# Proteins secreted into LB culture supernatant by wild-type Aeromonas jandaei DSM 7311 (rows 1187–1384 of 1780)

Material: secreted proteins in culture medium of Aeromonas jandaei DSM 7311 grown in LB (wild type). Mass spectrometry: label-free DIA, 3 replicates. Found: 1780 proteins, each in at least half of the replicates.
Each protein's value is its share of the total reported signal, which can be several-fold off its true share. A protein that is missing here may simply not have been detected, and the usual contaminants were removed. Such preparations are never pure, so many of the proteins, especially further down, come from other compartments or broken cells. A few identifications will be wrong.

1187. ahpF – alkyl_hydroperoxide_reductase_subunit_F — 18 ppm
1188. nth – endonuclease_III — 18 ppm
1189. pseC – UDP-4-amino-4,6-dideoxy-N-acetyl-beta-L-altrosamine_transaminase — 18 ppm
1190. NZ_CP149571.1_prot_WP_042031708.1_1593_[ – DUF2960_domain-containing_protein — 18 ppm
1191. NZ_CP149571.1_prot_WP_033113984.1_1256_[ – TIGR00153_family_protein — 18 ppm
1192. nadA – quinolinate_synthase_NadA — 18 ppm
1193. NZ_CP149571.1_prot_WP_042032071.1_2572_[ – NUDIX_hydrolase — 18 ppm
1194. NZ_CP149571.1_prot_WP_042031875.1_999_[l – SDR_family_oxidoreductase — 18 ppm
1195. recC – exodeoxyribonuclease_V_subunit_gamma — 18 ppm
1196. fliN – flagellar_motor_switch_protein_FliN — 18 ppm
1197. hisIE – bifunctional_phosphoribosyl-AMP_cyclohydrolase/phosphoribosyl-ATP_diphosphatase_HisIE — 18 ppm, detected in 2 of 3
1198. NZ_CP149571.1_prot_WP_033115592.1_587_[l – hypothetical_protein — 18 ppm
1199. argR – transcriptional_regulator_ArgR — 18 ppm
1200. NZ_CP149571.1_prot_WP_339058698.1_544_[l – hypothetical_protein — 18 ppm
1201. dacB – D-alanyl-D-alanine_carboxypeptidase/D-alanyl-D-alanine_endopeptidase — 18 ppm
1202. trxC – thioredoxin_TrxC — 18 ppm
1203. tmk – dTMP_kinase — 17 ppm
1204. NZ_CP149571.1_prot_WP_042031833.1_1447_[ – TSCPD_domain-containing_protein — 17 ppm
1205. NZ_CP149571.1_prot_WP_042031748.1_1547_[ – phage_tail_protein_I — 17 ppm
1206. NZ_CP149571.1_prot_WP_156128727.1_3554_[ – hypothetical_protein — 17 ppm
1207. mutS – DNA_mismatch_repair_protein_MutS — 17 ppm
1208. NZ_CP149571.1_prot_WP_042030005.1_2378_[ – hypothetical_protein — 17 ppm
1209. NZ_CP149571.1_prot_WP_042030882.1_2913_[ – SpoVR_family_protein — 17 ppm
1210. NZ_CP149571.1_prot_WP_042031394.1_3509_[ – class_II_glutamine_amidotransferase — 17 ppm
1211. NZ_CP149571.1_prot_WP_042030209.1_552_[l – ligand-gated_channel_protein — 17 ppm
1212. ispC – 1-deoxy-D-xylulose-5-phosphate_reductoisomerase — 17 ppm
1213. NZ_CP149571.1_prot_WP_042031560.1_3698_[ – chemotaxis_protein_CheA — 17 ppm
1214. NZ_CP149571.1_prot_WP_042031111.1_744_[l – TetR/AcrR_family_transcriptional_regulator — 17 ppm
1215. mltB – lytic_murein_transglycosylase_B — 17 ppm
1216. mazG – nucleoside_triphosphate_pyrophosphohydrolase — 17 ppm
1217. rsmA – 16S_rRNA_(adenine(1518)-N(6)/adenine(1519)-N(6))-dimethyltransferase_RsmA — 17 ppm
1218. NZ_CP149571.1_prot_WE862_RS00190_34_[loc – aspartate/glutamate_racemase_family_protein — 17 ppm
1219. NZ_CP149571.1_prot_WP_042032042.1_2537_[ – isopenicillin_N_synthase_family_dioxygenase — 17 ppm
1220. NZ_CP149571.1_prot_WP_042032358.1_3046_[ – thiopurine_S-methyltransferase — 16 ppm
1221. folE – GTP_cyclohydrolase_I_FolE — 16 ppm
1222. iadA – beta-aspartyl-peptidase — 16 ppm
1223. NZ_CP149571.1_prot_WP_041210342.1_2534_[ – YfcL_family_protein — 16 ppm
1224. lpxD – UDP-3-O-(3-hydroxymyristoyl)glucosamine_N-acyltransferase — 16 ppm
1225. rnd – ribonuclease_D — 16 ppm
1226. trpB – tryptophan_synthase_subunit_beta — 16 ppm
1227. NZ_CP149571.1_prot_WP_042030328.1_1269_[ – sugar_O-acetyltransferase — 16 ppm
1228. NZ_CP149571.1_prot_WP_042030350.1_1289_[ – YjjI_family_glycine_radical_enzyme — 16 ppm
1229. yaaA – peroxide_stress_protein_YaaA — 16 ppm
1230. hisD – histidinol_dehydrogenase — 16 ppm
1231. NZ_CP149571.1_prot_WP_042031121.1_722_[l – BaiN/RdsA_family_NAD(P)/FAD-dependent_oxidoreductase — 16 ppm
1232. NZ_CP149571.1_prot_WP_033113056.1_94_[lo – hypothetical_protein — 16 ppm
1233. argC – N-acetyl-gamma-glutamyl-phosphate_reductase — 16 ppm
1234. NZ_CP149571.1_prot_WP_042031425.1_3540_[ – hypothetical_protein — 16 ppm
1235. NZ_CP149571.1_prot_WP_042030593.1_2678_[ – CvfB_family_protein — 16 ppm
1236. NZ_CP149571.1_prot_WP_042031193.1_3302_[ – tellurite_resistance_TerB_family_protein — 16 ppm
1237. NZ_CP149571.1_prot_WP_042029766.1_3843_[ – type_IV_pilus_secretin_PilQ — 16 ppm
1238. NZ_CP149571.1_prot_WP_041209237.1_205_[l – substrate-binding_periplasmic_protein — 16 ppm
1239. yqfB – N(4)-acetylcytidine_aminohydrolase — 16 ppm
1240. NZ_CP149571.1_prot_WP_042033260.1_329_[l – LysR_family_transcriptional_regulator — 16 ppm
1241. recB – exodeoxyribonuclease_V_subunit_beta — 16 ppm
1242. hisA – 1-(5-phosphoribosyl)-5- — 16 ppm
1243. hisC – histidinol-phosphate_transaminase — 16 ppm
1244. vasI – type_VI_secretion_system-associated_protein_VasI — 16 ppm
1245. rodZ – cytoskeleton_protein_RodZ — 16 ppm
1246. NZ_CP149571.1_prot_WP_041210739.1_2631_[ – YbaB/EbfC_family_nucleoid-associated_protein — 16 ppm
1247. thrB – homoserine_kinase — 15 ppm
1248. pdxY – pyridoxal_kinase_PdxY — 15 ppm
1249. dhbA – 2,3-dihydro-2,3-dihydroxybenzoate_dehydrogenase — 15 ppm
1250. ftsA – cell_division_protein_FtsA — 15 ppm
1251. NZ_CP149571.1_prot_WP_042031758.1_1539_[ – phage_tail_protein — 15 ppm
1252. NZ_CP149571.1_prot_WP_042029852.1_3939_[ – assimilatory_sulfite_reductase_(NADPH)_flavoprotein_subunit — 15 ppm
1253. rsfS – ribosome_silencing_factor — 15 ppm
1254. earP – elongation_factor_P_maturation_arginine_rhamnosyltransferase_EarP — 15 ppm
1255. ribB – 3,4-dihydroxy-2-butanone-4-phosphate_synthase — 15 ppm
1256. NZ_CP149571.1_prot_WP_042031539.1_3674_[ – RidA_family_protein — 15 ppm
1257. ubiD – 4-hydroxy-3-polyprenylbenzoate_decarboxylase — 15 ppm
1258. trhP – prephenate-dependent_tRNA_uridine(34)_hydroxylase_TrhP — 15 ppm
1259. NZ_CP149571.1_prot_WP_198493514.1_1826_[ – anhydro-N-acetylmuramic_acid_kinase — 15 ppm
1260. NZ_CP149571.1_prot_WP_042031586.1_3737_[ – formate_dehydrogenase_subunit_alpha — 15 ppm
1261. NZ_CP149571.1_prot_WP_042033358.1_2268_[ – hypothetical_protein — 15 ppm
1262. befA – beta_cell_expansion_factor_BefA — 15 ppm
1263. mraZ – division/cell_wall_cluster_transcriptional_repressor_MraZ — 15 ppm
1264. nudC – NAD(+)_diphosphatase — 15 ppm
1265. NZ_CP149571.1_prot_WP_042030442.1_98_[lo – DUF2796_domain-containing_protein — 15 ppm
1266. NZ_CP149571.1_prot_WP_042031936.1_921_[l – glutamine_amidotransferase-related_protein — 15 ppm
1267. pyrE – orotate_phosphoribosyltransferase — 15 ppm
1268. NZ_CP149571.1_prot_WP_042030172.1_517_[l – lipase_secretion_chaperone — 15 ppm
1269. NZ_CP149571.1_prot_WP_042031857.1_1020_[ – potassium_channel_family_protein — 15 ppm
1270. leuC – 3-isopropylmalate_dehydratase_large_subunit — 15 ppm
1271. NZ_CP149571.1_prot_WP_042029511.1_629_[l – MOSC_domain-containing_protein — 15 ppm
1272. NZ_CP149571.1_prot_WP_042031419.1_3536_[ – hypothetical_protein — 15 ppm
1273. NZ_CP149571.1_prot_WP_042032141.1_1706_[ – VOC_family_protein — 15 ppm
1274. glpB – glycerol-3-phosphate_dehydrogenase_subunit_GlpB — 15 ppm
1275. NZ_CP149571.1_prot_WP_042030883.1_2912_[ – YeaH/YhbH_family_protein — 15 ppm
1276. NZ_CP149571.1_prot_WP_082035479.1_1570_[ – DUF3850_domain-containing_protein — 14 ppm
1277. dapF – diaminopimelate_epimerase — 14 ppm
1278. NZ_CP149571.1_prot_WP_042032760.1_840_[l – substrate-binding_domain-containing_protein — 14 ppm
1279. rlmD – 23S_rRNA_(uracil(1939)-C(5))-methyltransferase_RlmD — 14 ppm
1280. NZ_CP149571.1_prot_WP_033112677.1_3878_[ – response_regulator — 14 ppm
1281. tsaE – tRNA_(adenosine(37)-N6)-threonylcarbamoyltransferase_complex_ATPase_subunit_type_1_TsaE — 14 ppm
1282. petA – ubiquinol-cytochrome_c_reductase_iron-sulfur_subunit — 14 ppm
1283. rlmH – 23S_rRNA_(pseudouridine(1915)-N(3))-methyltransferase_RlmH — 14 ppm
1284. iscR – Fe-S_cluster_assembly_transcriptional_regulator_IscR — 14 ppm
1285. NZ_CP149571.1_prot_WP_042031768.1_1528_[ – symmetrical_bis(5'-nucleosyl)-tetraphosphatase — 14 ppm
1286. pepT – peptidase_T — 14 ppm
1287. seqA – replication_initiation_negative_regulator_SeqA — 14 ppm
1288. NZ_CP149571.1_prot_WP_042029764.1_3840_[ – SPOR_domain-containing_protein — 14 ppm
1289. gmk – guanylate_kinase — 14 ppm
1290. tusA – sulfurtransferase_TusA — 14 ppm
1291. NZ_CP149571.1_prot_WP_042030151.1_496_[l – serine_hydrolase — 14 ppm
1292. NZ_CP149571.1_prot_WP_042029472.1_586_[l – Tex_family_protein — 14 ppm
1293. NZ_CP149571.1_prot_WP_042032239.1_1159_[ – Dabb_family_protein — 14 ppm
1294. NZ_CP149571.1_prot_WP_198493519.1_1746_[ – methyltransferase — 14 ppm
1295. NZ_CP149571.1_prot_WP_225628301.1_882_[l – fimbria/pilus_periplasmic_chaperone — 14 ppm
1296. zur – zinc_uptake_transcriptional_repressor_Zur — 14 ppm
1297. NZ_CP149571.1_prot_WP_042032615.1_196_[l – TAXI_family_TRAP_transporter_solute-binding_subunit — 14 ppm
1298. uvrD – DNA_helicase_II — 14 ppm
1299. hemF – oxygen-dependent_coproporphyrinogen_oxidase — 14 ppm
1300. pssA – CDP-diacylglycerol--serine_O-phosphatidyltransferase — 14 ppm
1301. NZ_CP149571.1_prot_WP_042030703.1_1393_[ – alanyl-tRNA_editing_protein — 14 ppm
1302. rsuA – 16S_rRNA_pseudouridine(516)_synthase_RsuA — 14 ppm
1303. NZ_CP149571.1_prot_WP_042033477.1_2361_[ – class_I_SAM-dependent_methyltransferase — 13 ppm
1304. NZ_CP149571.1_prot_WP_041210304.1_2582_[ – succinate_dehydrogenase_iron-sulfur_subunit — 13 ppm
1305. bfr – bacterioferritin — 13 ppm
1306. rnc – ribonuclease_III — 13 ppm
1307. rbsK – ribokinase — 13 ppm
1308. NZ_CP149571.1_prot_WP_042033136.1_3233_[ – substrate-binding_periplasmic_protein — 13 ppm
1309. NZ_CP149571.1_prot_WP_042030476.1_58_[lo – YehS_family_protein — 13 ppm
1310. NZ_CP149571.1_prot_WP_042033148.1_3222_[ – O-methyltransferase — 13 ppm
1311. cspD – cold_shock-like_protein_CspD — 13 ppm
1312. NZ_CP149571.1_prot_WP_042029590.1_702_[l – TetR/AcrR_family_transcriptional_regulator — 13 ppm
1313. cmoB – tRNA_5-methoxyuridine(34)/uridine_5-oxyacetic_acid(34)_synthase_CmoB — 13 ppm
1314. NZ_CP149571.1_prot_WP_042030727.1_1369_[ – pilus_assembly_protein — 13 ppm
1315. NZ_CP149571.1_prot_WP_042032734.1_814_[l – TatD_family_hydrolase — 13 ppm
1316. NZ_CP149571.1_prot_WP_042031087.1_781_[l – ParB/RepB/Spo0J_family_partition_protein — 13 ppm
1317. NZ_CP149571.1_prot_WP_042031436.1_3550_[ – TIGR02594_family_protein — 13 ppm
1318. NZ_CP149571.1_prot_WP_042030835.1_4025_[ – PfkB_family_carbohydrate_kinase — 13 ppm
1319. NZ_CP149571.1_prot_WP_052448114.1_3541_[ – Gp49_family_protein — 13 ppm
1320. nrdR – transcriptional_regulator_NrdR — 13 ppm
1321. NZ_CP149571.1_prot_WE862_RS00225_41_[loc – ABC_transporter_ATP-binding_protein — 13 ppm
1322. NZ_CP149571.1_prot_WP_042032661.1_234_[l – YqiA/YcfP_family_alpha/beta_fold_hydrolase — 13 ppm
1323. NZ_CP149571.1_prot_WP_042032604.1_177_[l – GNAT_family_N-acetyltransferase — 13 ppm
1324. sctC – type_III_secretion_system_outer_membrane_ring_subunit_SctC — 13 ppm
1325. NZ_CP149571.1_prot_WP_042031725.1_1565_[ – terminase_ATPase_subunit_family_protein — 13 ppm, detected in 2 of 3
1326. NZ_CP149571.1_prot_WP_042031672.1_1634_[ – zinc-binding_alcohol_dehydrogenase_family_protein — 13 ppm
1327. trmA – tRNA_(uridine(54)-C5)-methyltransferase_TrmA — 13 ppm
1328. NZ_CP149571.1_prot_WP_042029649.1_2950_[ – dynamin_family_protein — 13 ppm
1329. NZ_CP149571.1_prot_WP_042032836.1_297_[l – molybdopterin-binding_protein — 13 ppm
1330. NZ_CP149571.1_prot_WP_042032770.1_850_[l – OmpA_family_lipoprotein — 13 ppm
1331. NZ_CP149571.1_prot_WP_042032821.1_284_[l – SDR_family_oxidoreductase — 12 ppm
1332. NZ_CP149571.1_prot_WP_042032815.1_281_[l – iron-containing_alcohol_dehydrogenase — 12 ppm
1333. kdsC – 3-deoxy-manno-octulosonate-8-phosphatase_KdsC — 12 ppm
1334. rluB – 23S_rRNA_pseudouridine(2605)_synthase_RluB — 12 ppm
1335. NZ_CP149571.1_prot_WE862_RS05480_1033_[l – helix-turn-helix_transcriptional_regulator — 12 ppm
1336. NZ_CP149571.1_prot_WP_042030183.1_527_[l – HAD_family_hydrolase — 12 ppm
1337. NZ_CP149571.1_prot_WP_042032819.1_283_[l – C69_family_dipeptidase — 12 ppm
1338. NZ_CP149571.1_prot_WP_042030468.1_66_[lo – flavin_prenyltransferase_UbiX — 12 ppm
1339. NZ_CP149571.1_prot_WP_041207874.1_2675_[ – DUF4250_domain-containing_protein — 12 ppm
1340. birA – bifunctional_biotin-- — 12 ppm
1341. NZ_CP149571.1_prot_WP_033114843.1_1009_[ – PepSY_domain-containing_protein — 12 ppm
1342. argA – amino-acid_N-acetyltransferase — 12 ppm
1343. rmf – ribosome_modulation_factor — 12 ppm
1344. NZ_CP149571.1_prot_WP_033112632.1_2926_[ – EAL_and_HDOD_domain-containing_protein — 12 ppm
1345. uvrY – UvrY/SirA/GacA_family_response_regulator_transcription_factor — 12 ppm
1346. NZ_CP149571.1_prot_WP_042031239.1_3365_[ – D-serine_ammonia-lyase — 12 ppm
1347. NZ_CP149571.1_prot_WP_033113757.1_40_[lo – CBS_domain-containing_protein — 12 ppm
1348. NZ_CP149571.1_prot_WP_033114353.1_2232_[ – chemotaxis_protein_CheV — 12 ppm
1349. NZ_CP149571.1_prot_WP_042031892.1_981_[l – CoA-disulfide_reductase — 12 ppm
1350. NZ_CP149571.1_prot_WP_041210048.1_549_[l – response_regulator — 12 ppm
1351. gloB – hydroxyacylglutathione_hydrolase — 12 ppm
1352. atpG – F0F1_ATP_synthase_subunit_gamma — 12 ppm
1353. NZ_CP149571.1_prot_WP_042029786.1_3867_[ – substrate-binding_periplasmic_protein — 12 ppm
1354. tsaB – tRNA_(adenosine(37)-N6)-threonylcarbamoyltransferase_complex_dimerization_subunit_type_1_TsaB — 11 ppm
1355. ttcA – tRNA_2-thiocytidine(32)_synthetase_TtcA — 11 ppm
1356. NZ_CP149571.1_prot_WP_033112501.1_2682_[ – HI1450_family_dsDNA-mimic_protein — 11 ppm
1357. dnaQ – DNA_polymerase_III_subunit_epsilon — 11 ppm
1358. murC – UDP-N-acetylmuramate--L-alanine_ligase — 11 ppm
1359. NZ_CP149571.1_prot_WP_033115146.1_2479_[ – DUF4357_domain-containing_protein — 11 ppm
1360. NZ_CP149571.1_prot_WP_042031273.1_3402_[ – HutD_family_protein — 11 ppm
1361. leuD – 3-isopropylmalate_dehydratase_small_subunit — 11 ppm
1362. NZ_CP149571.1_prot_WP_042030632.1_2639_[ – PA4780_family_RIO1-like_protein_kinase — 11 ppm
1363. hxpB – hexitol_phosphatase_HxpB — 11 ppm
1364. NZ_CP149571.1_prot_WP_041208961.1_3762_[ – ABC_transporter_substrate-binding_protein — 11 ppm
1365. NZ_CP149571.1_prot_WP_033113527.1_2755_[ – FixH_family_protein — 11 ppm
1366. NZ_CP149571.1_prot_WP_033113152.1_3602_[ – type_III_secretion_system_chaperone_family_protein — 11 ppm
1367. yejK – nucleoid-associated_protein_YejK — 11 ppm
1368. NZ_CP149571.1_prot_WP_042032971.1_1926_[ – M48_family_metallopeptidase — 11 ppm
1369. NZ_CP149571.1_prot_WP_042031533.1_3667_[ – GNAT_family_N-acetyltransferase — 11 ppm
1370. metA – homoserine_O-acetyltransferase_MetA — 11 ppm
1371. NZ_CP149571.1_prot_WP_042030400.1_1082_[ – response_regulator — 11 ppm
1372. rlmKL – bifunctional_23S_rRNA_(guanine(2069)-N(7))-methyltransferase_RlmK/23S_rRNA_(guanine(2445)-N(2))-methyltransferase_RlmL — 11 ppm
1373. NZ_CP149571.1_prot_WP_033114448.1_3699_[ – protein_phosphatase_CheZ — 11 ppm, detected in 2 of 3
1374. NZ_CP149571.1_prot_WP_042033258.1_330_[l – transporter_substrate-binding_domain-containing_protein — 11 ppm
1375. NZ_CP149571.1_prot_WP_021231363.1_2550_[ – glycoside_hydrolase_family_1_protein — 11 ppm
1376. NZ_CP149571.1_prot_WP_041208069.1_1773_[ – DUF3549_family_protein — 11 ppm
1377. bioH – pimeloyl-ACP_methyl_ester_esterase_BioH — 11 ppm
1378. NZ_CP149571.1_prot_WP_042029392.1_3757_[ – methyl-accepting_chemotaxis_protein — 11 ppm
1379. NZ_CP149571.1_prot_WP_033114218.1_1747_[ – YajG_family_lipoprotein — 11 ppm
1380. NZ_CP149571.1_prot_WP_042032040.1_2535_[ – AMP-binding_protein — 11 ppm
1381. NZ_CP149571.1_prot_WP_198493549.1_1232_[ – ABC_transporter_substrate-binding_protein — 11 ppm
1382. pabC – aminodeoxychorismate_lyase — 11 ppm
1383. NZ_CP149571.1_prot_WP_042029387.1_3753_[ – bifunctional_molybdopterin-guanine_dinucleotide_biosynthesis_adaptor_protein_MobB/molybdopterin_molybdotransferase_MoeA — 11 ppm
1384. rnt – ribonuclease_T — 11 ppm